Rexo2, Oligoribonuclease, mitochondrial, Rattus norvegicus [Q5U1X1]

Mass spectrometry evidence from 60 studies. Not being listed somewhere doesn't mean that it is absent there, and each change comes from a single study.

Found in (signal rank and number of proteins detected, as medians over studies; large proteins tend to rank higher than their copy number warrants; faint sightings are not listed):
- bone marrow mesenchymal stromal cells [rank 760 of 7300 (1 study)]
- NR8383 cells [rank 1000 of 6000 (1 study)]
- submandibular gland [rank 890 of 4700 (1 study)]
- spermatids [rank 1100 of 4200 (1 study)]
- testis [rank 910 of 3000 (4 studies, 810 to 1500)]
- cardiac fibroblasts [rank 950 of 2800 (1 study)]
- spermatocytes [rank 1200 of 4300 (1 study)]
- PC12 cells [rank 1100 of 3600 (3 studies, 700 to 1200)]
- skin [rank 510 of 780 (1 study)]
- spinal cord [rank 1400 of 5500 (4 studies, 640 to 1500)]
- cultured neuronal cells [rank 1500 of 6300 (1 study)]
- kidney tubules [rank 1700 of 5900 (1 study)]
- hippocampus [rank 1600 of 5200 (6 studies, 1400 to 2600)]
- cardiomyocytes [rank 1400 of 4000 (3 studies, 1200 to 3000)]
- atrial cardiomyocytes [rank 1500 of 4400 (1 study)]
- frontal cortex [rank 1900 of 5800 (2 studies, 1500 to 2300)]
- INS-1E cells [rank 2600 of 10000 (1 study)]
- lung [rank 1900 of 5100 (3 studies, 1700 to 3400)]
- liver [rank 2100 of 5900 (2 studies, 2000 to 2100)]
- INS-1 cells [rank 1900 of 5000 (1 study)]
- INS-1 832/13 cells [rank 1600 of 3200 (1 study)]
- spleen [rank 1400 of 2600 (1 study)]
- glomerulus [rank 2200 of 6200 (1 study)]
- visual cortex [rank 1200 of 1900 (1 study)]
- R28 cells [rank 1900 of 4200 (1 study)]
- neurointermediate lobe of pituitary [rank 2500 of 7400 (2 studies, 2200 to 2800)]
- oligodendrocyte precursor cells [rank 1700 of 3400 (1 study)]
- heart left ventricle [rank 1800 of 3600 (2 studies)]
- heart [rank 2100 of 4600 (5 studies, 1700 to 4400)]
- astrocytes [rank 1900 of 3700 (1 study)]
- lateral septum [rank 2000 of 3800 (1 study)]
- nucleus accumbens [rank 2500 of 5900 (2 studies)]
- brain [rank 1800 of 2800 (5 studies, 1300 to 2500)]
- skeletal muscle [rank 2000 of 3400 (1 study)]
- primitive heart tube [rank 2900 of 7100 (1 study)]
- medial amygdala [rank 2400 of 4500 (1 study)]
- cortical neurons [rank 2400 of 4700 (1 study)]
- kidney [rank 2900 of 6200 (4 studies, 1600 to 3300)]
- heart primordium [rank 3200 of 7200 (1 study)]
- cerebral cortex [rank 2400 of 3900 (1 study)]
- Sertoli cells [rank 2600 of 4400 (1 study)]
- medial prefrontal cortex [rank 2800 of 4500 (1 study)]
- left ventricle [rank 3100 of 5400 (1 study)]
- right ventricle [rank 3100 of 5300 (1 study)]
- left atrium [rank 3200 of 5600 (1 study)]
- right atrium [rank 3400 of 5700 (1 study)]

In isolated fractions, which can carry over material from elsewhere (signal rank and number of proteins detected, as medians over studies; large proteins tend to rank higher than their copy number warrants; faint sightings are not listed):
- INS-1E cells, cytoplasm [rank 1700 of 6800 (1 study)]

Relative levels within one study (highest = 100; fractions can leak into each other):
- testis 100, brain 71, heart 37, spleen 36, down to kidney 14
- testis 100, lung 63, skeletal muscle 54, kidney 29
- fractions of INS-1E cells: cytoplasm 100, whole 57, membranes 15, nucleus 6

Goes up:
- angiotumoroid (tumor cells plus microvascular fragments) vs microvascular fragment spheroid, in angiotumoroids of primary rat breast tumor cells co-cultured with adipose-derived microvascular fragments in low-attachment culture vs spheroids of rat adipose-derived microvascular fragments grown in low-attachment culture: 1.7x (n=4)
- Torin1 vs untreated, Fam134a knockout, in rat RCS chondrosarcoma cells: 1.6x (n=4)

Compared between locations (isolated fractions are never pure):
- cardiac fibroblasts vs cardiomyocytes, in Rattus norvegicus: 1.9x higher (n=3)
- defect callus with scaffold vs contralateral bone, diabetic rats, 21 days, in femoral bone tissue of rats: 1.3x lower (n=4)
- membrane fraction vs total lysate, in Rattus norvegicus INS-1E cells: 4.7x lower (n=3)
- nucleus vs total lysate, in Rattus norvegicus INS-1E cells: 11x lower (n=3)
- liver vs brain, in Rattus norvegicus: 3.8x lower (n=8, technical repeats)
- lung vs kidney, in Rattus norvegicus: 2.1x higher (n=4)
- leg muscle vs kidney, in Rattus norvegicus: 1.9x higher (n=4)
- testis vs kidney, in Rattus norvegicus: 3.6x higher (n=4)